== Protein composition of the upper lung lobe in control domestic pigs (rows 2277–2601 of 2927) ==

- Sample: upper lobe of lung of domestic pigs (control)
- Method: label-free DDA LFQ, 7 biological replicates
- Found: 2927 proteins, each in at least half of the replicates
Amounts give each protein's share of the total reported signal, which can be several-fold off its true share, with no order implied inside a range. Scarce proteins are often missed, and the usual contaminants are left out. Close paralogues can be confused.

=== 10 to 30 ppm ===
Gene name,Description
AARSD1,alanyl-tRNA editing protein Aarsd1
ABCB1,"ATP-binding cassette, sub-family B (MDR/TAP), member 1"
ABCC3,canalicular multispecific organic anion transporter 2
ACAD8,"isobutyryl-CoA dehydrogenase, mitochondrial isoform X3"
ACBD3,Golgi resident protein GCP60
ACYP1,Acylphosphatase-1
AGK,"acylglycerol kinase, mitochondrial isoform X1"
AHSP,alpha-hemoglobin-stabilizing protein
ALDH18A1,delta-1-pyrroline-5-carboxylate synthase isoform X2
ANKRD13A,ankyrin repeat domain-containing protein 13A isoform X1
ANXA13,annexin A13 isoform X3
APBB1IP,amyloid beta A4 precursor protein-binding family B member 1-interacting protein
ARL3,ADP-ribosylation factor-like protein 3
ARL8A,ADP-ribosylation factor-like protein 8A
AVIL,advillin isoform X2
BAIAP2,brain-specific angiogenesis inhibitor 1-associated protein 2 isoform X11
BRCC3,lys-63-specific deubiquitinase BRCC36
CASK,peripheral plasma membrane protein CASK
CCDC47,coiled-coil domain-containing protein 47
CD276,CD276 antigen
CD46,membrane cofactor protein isoform X2
CDC42BPA,serine/threonine-protein kinase MRCK alpha isoform X20
CDC42EP1,cdc42 effector protein 1
CDC5L,cell division cycle 5-like protein
CDH11,cadherin-11 isoform X1
CDK5,cyclin-dependent-like kinase 5
CHMP2A,charged multivesicular body protein 2a
CIAPIN1,anamorsin
CLASP1,CLIP-associating protein 1 isoform X17
COX6A1,cytochrome c oxidase subunit VIa polypeptide 1
CTPS2,CTP synthase 2 isoform X1
CYP20A1,"cytochrome P450, family 20, subfamily A, polypeptide 1"
DDRGK1,DDRGK domain-containing protein 1
DENND10,protein FAM45A isoform X2
DERA,deoxyribose-phosphate aldolase isoform X1
DNM3,dynamin-3 isoform X13
DOCK4,dedicator of cytokinesis protein 4 isoform X3
DPM1,Dolichol-phosphate mannosyltransferase subunit 1
DRAP1,dr1-associated corepressor isoform X2
DRG1,developmentally-regulated GTP-binding protein 1
ENDOD1,endonuclease domain-containing 1 protein
ENPEP,Glutamyl aminopeptidase
EXOC5,exocyst complex component 5
FCGR3A,low affinity immunoglobulin gamma Fc region receptor III precursor
FIP1L1,pre-mRNA 3-end-processing factor FIP1 isoform X33
FKBP8,peptidyl-prolyl cis-trans isomerase FKBP8 isoform X2
FMNL3,formin-like protein 3 isoform X9
FNBP1L,formin-binding protein 1-like isoform X4
FTH1,ferritin heavy chain isoform X1
GAK,cyclin-G-associated kinase isoform X2
GATAD2B,transcriptional repressor p66-beta isoform X2
GCDH,"glutaryl-CoA dehydrogenase, mitochondrial isoform X3"
GIT1,ARF GTPase-activating protein GIT1 isoform X1
GLA,alpha-galactosidase A
GNAI1,guanine nucleotide-binding protein G(i) subunit alpha-1
GPX7,glutathione peroxidase 7
GSTZ1,maleylacetoacetate isomerase
HDHD2,haloacid dehalogenase-like hydrolase domain-containing protein 2 isoform X2
HMGCL,"hydroxymethylglutaryl-CoA lyase, mitochondrial isoform X3"
ICAM2,intercellular adhesion molecule 2 precursor
IFI44,interferon-induced protein 44
ILKAP,integrin-linked kinase-associated serine/threonine phosphatase 2C isoform X2
IPO8,importin-8 isoform X1
KIF13B,kinesin-like protein KIF13B
LAMC2,laminin subunit gamma-2
LOC100522887,caspase-13
LOC100621521,ABI gene family member 3 isoform X2
LOC110257335,Golgi phosphoprotein 3
LRRC47,leucine-rich repeat-containing protein 47
LRRFIP2,leucine-rich repeat flightless-interacting protein 2 isoform X1
LSM4,U6 snRNA-associated Sm-like protein LSm4 isoform X1
LSM5,U6 snRNA-associated Sm-like protein LSm5 isoform X1
MACROD1,O-acetyl-ADP-ribose deacetylase MACROD1
MAGT1,magnesium transporter protein 1
MAN2A1,alpha-mannosidase 2
MAN2C1,alpha-mannosidase 2C1 isoform X1
MCCC1,"methylcrotonoyl-CoA carboxylase subunit alpha, mitochondrial isoform X3"
MCCC2,"methylcrotonoyl-CoA carboxylase beta chain, mitochondrial"
ME3,"NADP-dependent malic enzyme, mitochondrial"
MISP3,uncharacterized protein MISP3
MMS19,MMS19 nucleotide excision repair protein homolog
MPP1,55 kDa erythrocyte membrane protein isoform X1
MRPL12,"39S ribosomal protein L12, mitochondrial isoform X2"
MSRB3,methionine-R-sulfoxide reductase B3 isoform X2
MT-ATP8,ATP synthase F(0) complex subunit 8
MZB1,marginal zone B- and B1-cell-specific protein
NCF4,neutrophil cytosol factor 4 isoform X3
NCK1,cytoplasmic protein NCK1 isoform X1
NCLN,nicalin isoform X6
NDUFB4,NADH dehydrogenase 1 beta subcomplex subunit 4
NDUFC2,NADH dehydrogenase 1 subunit C2
NRAS,GTPase NRas
NRBP1,nuclear receptor-binding protein
NUP160,nuclear pore complex protein Nup160
NUP98,nuclear pore complex protein Nup98-Nup96
OSGEP,probable tRNA N6-adenosine threonylcarbamoyltransferase isoform X1
PALD1,paladin
PBXIP1,pre-B-cell leukemia transcription factor-interacting protein 1
PCBD2,pterin-4-alpha-carbinolamine dehydratase 2
PDGFRB,platelet-derived growth factor receptor beta
PDPR,"pyruvate dehydrogenase phosphatase regulatory subunit, mitochondrial isoform X1"
PDXDC1,pyridoxal-dependent decarboxylase domain-containing protein 1
PEF1,peflin isoform X2
PLA2G4A,cytosolic phospholipase A2
PLD3,phospholipase D3 isoform X1
PLS1,plastin-1
PMAP36,Antibacterial peptide PMAP-36
POFUT1,GDP-fucose protein O-fucosyltransferase 1 isoform X1
PPIC,peptidyl-prolyl cis-trans isomerase C
PPP1R12B,protein phosphatase 1 regulatory subunit 12B isoform X1
PPP6R3,serine/threonine-protein phosphatase 6 regulatory subunit 3 isoform X14
PSMF1,proteasome inhibitor PI31 subunit
PTGR3,prostaglandin reductase 3 isoform X1
PTPN1,tyrosine-protein phosphatase non-receptor type 1
RAB23,ras-related protein Rab-23
RAB32,Ras-related protein Rab-32
RAB35,ras-related protein Rab-35
RAB3GAP2,rab3 GTPase-activating protein non-catalytic subunit isoform X3
RAE1,mRNA export factor
RBM12,RNA-binding protein 12
RFTN1,raftlin
RPL8,60S ribosomal protein L8
RPS6KA5,ribosomal protein S6 kinase alpha-5 isoform X2
RRAGA,ras-related GTP-binding protein A
S100A4,protein S100-A4 isoform X2
SCRIB,protein scribble homolog
SCRN2,secernin-2
SDHC,"Succinate dehydrogenase cytochrome b560 subunit, mitochondrial"
SEC61G,protein transport protein Sec61 subunit gamma
SF3B6,splicing factor 3B subunit 6
SGCD,delta-sarcoglycan isoform X1
SHANK3,SH3 and multiple ankyrin repeat domains protein 3 isoform X2
SIPA1,signal-induced proliferation-associated protein 1 isoform X2
SKIC2,helicase SKI2W
SLC25A20,mitochondrial carnitine/acylcarnitine carrier protein
SLC27A4,long-chain fatty acid transport protein 4 isoform X3
SMAD2,mothers against decapentaplegic homolog 2 isoform X2
SMS,spermine synthase
SNW1,SNW domain-containing protein 1
SNX4,sorting nexin-4 isoform X3
SRM,spermidine synthase isoform X2
SRSF9,serine/arginine-rich splicing factor 9
STAG2,cohesin subunit SA-2 isoform X4
STIM1,stromal interaction molecule 1 precursor
STRN3,striatin-3 isoform X5
STT3B,dolichyl-diphosphooligosaccharide--protein glycosyltransferase subunit STT3B
SUPT6H,transcription elongation factor SPT6
SYNGR2,synaptogyrin-2
TAOK3,serine/threonine-protein kinase TAO3 isoform X1
TCIRG1,V-type proton ATPase 116 kDa subunit a isoform X3
THEMIS2,protein THEMIS2
TIPRL,TIP41-like protein isoform X1
TM9SF2,transmembrane 9 superfamily member 2
TMX3,protein disulfide-isomerase TMX3 isoform X1
TOMM22,mitochondrial import receptor subunit TOM22 homolog
TOP1,DNA topoisomerase 1
TPRKB,EKC/KEOPS complex subunit TPRKB isoform X2
TRA2A,transformer-2 protein homolog alpha isoform X2
TRMT112,multifunctional methyltransferase subunit TRM112-like protein
TSFM,"elongation factor Ts, mitochondrial"
UBTF,nucleolar transcription factor 1 isoform X3
VKORC1,vitamin K epoxide reductase complex subunit 1 isoform X2
WDR77,methylosome protein 50 isoform X2
XRN2,5-3 exoribonuclease 2
ZC3HAV1,zinc finger CCCH-type antiviral protein 1

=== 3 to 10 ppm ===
Gene,Protein name
ABI3BP,target of Nesh-SH3 isoform X49
ACACA,acetyl-CoA carboxylase 1 isoform X5
ACTN2,alpha-actinin-2
ACTR10,Actin-related protein 10
ADSS2,Adenylosuccinate synthetase isozyme 2
AGPAT1,1-acyl-sn-glycerol-3-phosphate acyltransferase alpha
AHNAK2,protein AHNAK2
ANKMY2,ankyrin repeat and MYND domain-containing protein 2
AP1S1,AP-1 complex subunit sigma-1A
ARF5,ADP-ribosylation factor 5
ARHGAP4,rho GTPase-activating protein 4
ARHGEF6,rho guanine nucleotide exchange factor 6 isoform X12
ARMT1,protein-glutamate O-methyltransferase
ARSA,arylsulfatase A precursor
ATE1,arginyl-tRNA--protein transferase 1 isoform X9
ATP6V0A1,V-type proton ATPase 116 kDa subunit a isoform X5
ATXN10,ataxin-10 isoform X1
BAG5,BAG family molecular chaperone regulator 5
BAG6,Large proline-rich protein BAG6
BCAS2,pre-mRNA-splicing factor SPF27
BCAT1,"branched-chain-amino-acid aminotransferase, cytosolic isoform X3"
BICD2,protein bicaudal D homolog 2 isoform X2
BID,BH3-interacting domain death agonist
BMPER,BMP-binding endothelial regulator protein isoform X3
BSG,basigin precursor
BTK,tyrosine-protein kinase BTK
C1QA,Complement C1q subcomponent subunit A
C2H11orf96,"uncharacterized protein C11orf96 homolog, partial"
C5H12orf57,protein C10
CARMIL1,F-actin-uncapping protein LRRC16A isoform X6
CBL,E3 ubiquitin-protein ligase CBL isoform X1
CCDC93,coiled-coil domain-containing protein 93 isoform X2
CD36,platelet glycoprotein 4 isoform X2
CDS2,phosphatidate cytidylyltransferase 2 isoform X1
CELF1,CUGBP Elav-like family member 1 isoform X10
CGGBP1,CGG triplet repeat-binding protein 1
CLCC1,chloride channel CLIC-like protein 1 isoform X6
CNPY4,protein canopy homolog 4
COMMD2,COMM domain-containing protein 2
CPPED1,serine/threonine-protein phosphatase CPPED1
CPT1A,"carnitine O-palmitoyltransferase 1, liver isoform"
CUL4B,cullin-4B isoform X4
CYRIA,protein FAM49A
DDX23,probable ATP-dependent RNA helicase DDX23
DDX39A,ATP-dependent RNA helicase DDX39A
DDX42,ATP-dependent RNA helicase DDX42
DIS3,exosome complex exonuclease RRP44 isoform X1
DLGAP4,disks large-associated protein 4 isoform X11
DNAJC7,dnaJ homolog subfamily C member 7
DNAJC9,dnaJ homolog subfamily C member 9
DOCK11,dedicator of cytokinesis protein 11
DYNLT3,dynein light chain Tctex-type 3
ECHDC3,"enoyl-CoA hydratase domain-containing protein 3, mitochondrial"
ECI2,"enoyl-CoA delta isomerase 2, mitochondrial"
EDF1,endothelial differentiation-related factor 1
EEF1E1,eukaryotic translation elongation factor 1 epsilon-1
EIF2A,eukaryotic translation initiation factor 2A isoform X1
ERC1,ELKS/Rab6-interacting/CAST family member 1 isoform X1
EXOC8,exocyst complex component 8
FAF2,FAS-associated factor 2 isoform X1
FEN1,flap endonuclease 1
FGF2,fibroblast growth factor 2
GALNS,N-acetylgalactosamine-6-sulfatase
GCA,grancalcin isoform X2
GGA1,ADP-ribosylation factor-binding protein GGA1 isoform X1
GOLGA2,golgin subfamily A member 2 isoform X5
GOLM1,Golgi membrane protein 1 isoform X2
GON7,EKC/KEOPS complex subunit GON7
HSPA4L,heat shock 70 kDa protein 4L
IFI44L,interferon-induced protein 44-like isoform X2
INPP1,inositol polyphosphate 1-phosphatase isoform X1
INPP5D,"phosphatidylinositol 3,4,5-trisphosphate 5-phosphatase 1 isoform X1"
IPO9,importin-9 isoform X2
IRF2BPL,interferon regulatory factor 2-binding protein-like
ITGA2B,integrin alpha-IIb precursor
LBP,lipopolysaccharide-binding protein precursor
LHPP,phospholysine phosphohistidine inorganic pyrophosphate phosphatase
LOC100156248,serpin B8 isoform X1
LOC100519082,interferon-induced transmembrane protein 1
LPXN,leupaxin
LUC7L3,luc7-like protein 3 isoform X6
MAL2,protein MAL2
MAP2K3,dual specificity mitogen-activated protein kinase kinase 3 isoform X5
MAVS,mitochondrial antiviral-signaling protein isoform X1
MCM2,DNA replication licensing factor MCM2
MCM7,DNA replication licensing factor MCM7 isoform X1
MCU,"calcium uniporter protein, mitochondrial isoform X1"
MXRA7,matrix-remodeling-associated protein 7 isoform X5
NCF1,neutrophil cytosol factor 1
NDUFA12,NADH dehydrogenase 1 alpha subcomplex subunit 12
NDUFA6,NADH dehydrogenase 1 alpha subcomplex subunit 6
NDUFS6,"NADH dehydrogenase iron-sulfur protein 6, mitochondrial"
NENF,neudesin
NFIB,nuclear factor 1 B-type isoform X10
NOLC1,nucleolar and coiled-body phosphoprotein 1 isoform X1
NPNT,nephronectin isoform X3
NR3C1,glucocorticoid receptor isoform X8
NT5C,"5(3)-deoxyribonucleotidase, cytosolic type isoform X2"
NUB1,NEDD8 ultimate buster 1 isoform X2
NUDT3,diphosphoinositol polyphosphate phosphohydrolase 1
NUP214,nuclear pore complex protein Nup214 isoform X1
P3H1,prolyl 3-hydroxylase 1 isoform X2
PCYT1A,choline-phosphate cytidylyltransferase A isoform X1
PDHX,"pyruvate dehydrogenase protein X component, mitochondrial"
PLAA,phospholipase A-2-activating protein isoform X1
PLSCR1,phospholipid scramblase 1 isoform X1
PMPCA,mitochondrial-processing peptidase subunit alpha
POLR2A,DNA-directed RNA polymerase II subunit RPB1
POLR2E,"DNA-directed RNA polymerases I, II, and III subunit RPABC1"
POLR2H,"DNA-directed RNA polymerases I, II, and III subunit RPABC3"
PRKAG1,5'-AMP-activated protein kinase subunit gamma-1
PROCR,endothelial protein C receptor isoform X1
PRPF4,U4/U6 small nuclear ribonucleoprotein Prp4 isoform X1
PRPF40A,pre-mRNA-processing factor 40 homolog A isoform X10
PSME3,Proteasome activator complex subunit 3
PTPN9,tyrosine-protein phosphatase non-receptor type 9 isoform X2
PUDP,pseudouridine-5-phosphatase isoform X2
RAPH1,ras-associated and pleckstrin homology domains-containing protein 1
RBKS,ribokinase isoform X2
RDH11,retinol dehydrogenase 11 isoform X4
RGCC,regulator of cell cycle RGCC
RGS10,regulator of G-protein signaling 10 isoform X1
RHEB,GTP-binding protein Rheb
RIMOC1,UPF0600 protein C5orf51 homolog
RIPK1,receptor-interacting serine/threonine-protein kinase 1 isoform X1
RMDN1,regulator of microtubule dynamics protein 1 isoform X5
RNPS1,RNA-binding protein with serine-rich domain 1 isoform X2
RPS23,Small ribosomal subunit protein uS12
RRAGC,ras-related GTP-binding protein C
SCCPDH,saccharopine dehydrogenase-like oxidoreductase
SEC24A,protein transport protein Sec24A isoform X3
SELENOH,selenoprotein H
SLC44A1,choline transporter-like protein 1 isoform X3
SMARCD2,SWI/SNF-related matrix-associated actin-dependent regulator of chromatin subfamily D member 2
SMARCE1,SWI/SNF-related matrix-associated actin-dependent regulator of chromatin subfamily E member 1 isoform X1
SRRM1,serine/arginine repetitive matrix protein 1 isoform X1
SRSF11,serine/arginine-rich splicing factor 11
STAB1,stabilin-1 isoform X5
STAT2,Signal transducer and activator of transcription 2
STX4,syntaxin-4
TACC1,transforming acidic coiled-coil-containing protein 1 isoform X11
TAF15,TATA-binding protein-associated factor 2N
TBC1D24,TBC1 domain family member 24 isoform X2
TBCC,tubulin-specific chaperone C
TIMM9,mitochondrial import inner membrane translocase subunit Tim9
TMED5,transmembrane emp24 domain-containing protein 5 precursor
TMEM263,transmembrane protein 263
TMEM33,transmembrane protein 33 isoform X1
TMX4,thioredoxin-related transmembrane protein 4 precursor
TOM1L2,TOM1-like protein 2 isoform X8
TRIP10,cdc42-interacting protein 4 isoform X1
TXN2,"thioredoxin, mitochondrial isoform X1"
UAP1,UDP-N-acetylhexosamine pyrophosphorylase isoform X3
VPS13D,vacuolar protein sorting-associated protein 13D isoform X5
VPS16,vacuolar protein sorting-associated protein 16 homolog isoform X2
VPS18,vacuolar protein sorting-associated protein 18 homolog isoform X1
VPS45,vacuolar protein sorting-associated protein 45
VSIG4,V-set and immunoglobulin domain-containing protein 4 isoform X3
YBX3,Y-box-binding protein 3 isoform X2
ZRANB2,Zinc finger Ran-binding domain-containing protein 2